## IFI27L2, Interferon alpha-inducible protein 27-like protein 2, Homo sapiens

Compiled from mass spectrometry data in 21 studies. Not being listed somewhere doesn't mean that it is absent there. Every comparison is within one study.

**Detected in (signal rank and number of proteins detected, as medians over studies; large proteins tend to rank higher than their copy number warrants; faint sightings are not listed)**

- microglia  #2200 of 7200 (1 study)

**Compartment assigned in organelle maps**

- mitochondrion  NCI-H1975 cells

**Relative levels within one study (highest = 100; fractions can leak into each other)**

- central nervous system cancer cell lines 100, autonomic ganglia cancer cell lines 81, urinary tract cancer cells 77, pancreas cancer cell lines 71, down to biliary tract cancer cell lines 16
- HCC1937 cells 100, LCC2 cells 81, BT-549 cells 80, HCC1954 cells 64, down to HCC1187 cells 35
- MDA-MB-453 cells 100, MDA-MB-231 cells 99, HCC1937 cells 93, BT-549 cells 31, down to MDA-MB-468 cells 17
- SK-MEL-3 cells 100, SH-4 cells 63, G-361 cells 52, RPMI-7951 cells 51, down to A375 cells 19
- TALL-104 cells 100, MOLT-14 cells 65, HPB-ALL cells 65, MOLT-16 cells 62, down to MHH-CALL-4 cells 12
- CAL-33 cells 100, SK-N-AS cells 52, Jurkat cells 34, HEK293T cells 2
- fractions of MDA-MB-231 cells: motile vesicles 100, blebbisomes 76, large extracellular vesicles 6, small extracellular vesicles 1

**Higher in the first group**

- human A431 epidermoid carcinoma cells; gefitinib (48 h) vs untreated, both with control siRNA: 1.5× (n=3)
- human DLD-1 colorectal cancer cells; WEHI-092 (10 µM, 6 h) vs DMSO: 1.8× (n=5)
- H9 human embryonic stem cells differentiating into induced neurons by NGN2 induction; day 1 vs day 0 of neuronal differentiation: 1.7× (n=2)
- H9 human embryonic stem cells differentiating into induced neurons by NGN2 induction; day 2 vs day 0 of neuronal differentiation: 2.3× (n=2)
- H9 human embryonic stem cells differentiating into induced neurons by NGN2 induction; day 4 vs day 0 of neuronal differentiation: 2.5× (n=2)
- H9 human embryonic stem cells differentiating into induced neurons by NGN2 induction; day 6 vs day 0 of neuronal differentiation: 2.5× (n=2); this study has 3 more such comparisons
- human K029A melanoma cells; chronic BRAF-inhibitor resistant vs parental, both DMSO-treated: 2.9× (n=3)
- human OPM2 multiple myeloma cells; 3 nM carfilzomib (16 h) vs DMSO: 1.5× (n=3)
- human SH-SY5Y neuroblastoma cells; FT671 vs DMSO, undifferentiated: quantified only in Undiff FT671 (n=3)
- human TOV-112D ovarian cancer cells treated with transfection reagent; tRNALeu(TAA) transfection vs no tRNA, both with 100 nM camptothecin: 1.6× (n=3)

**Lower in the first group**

- human HEK293T cells; MLN4924 vs DMSO in cysteine-free medium: 2.2× (n=4)
- human Jurkat T cells; activation for 6 h vs unstimulated: 1.5× (n=3)
- in vitro differentiated human SGBS adipocytes; 10 µM TBBPA vs DMSO (4 days): quantified only in DMSO 4 days (n=4)

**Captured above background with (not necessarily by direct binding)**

- streptavidin pull-downs of biotinylated proteins from human MRC-5/hTERT lung fibroblasts expressing TurboID fusions; TYK2-TurboID vs TurboID-GFP-NES, no IFN-α2: quantified only in TYK2 0 min (n=3)

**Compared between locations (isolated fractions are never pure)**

- Homo sapiens CD4+ T cells; membrane/organelle fraction vs cytosol, resting cells: 4.7× higher (n=3)
- extracellular vesicles from human MDA-MB-231 breast cancer cells; MoVes vs small EVs: 87× higher (n=3)